== Rattus norvegicus Pik3c2b – Phosphatidylinositol-4-phosphate 3-kinase, catalytic subunit type 2 beta ==

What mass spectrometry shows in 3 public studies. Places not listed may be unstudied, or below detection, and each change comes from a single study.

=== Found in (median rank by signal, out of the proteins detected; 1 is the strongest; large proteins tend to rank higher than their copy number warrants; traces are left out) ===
trigeminal ganglion [#1800 of 4800 (1 study)]
heart [#4000 of 6700 (1 study)]
spinal cord [#5000 of 7100 (1 study)]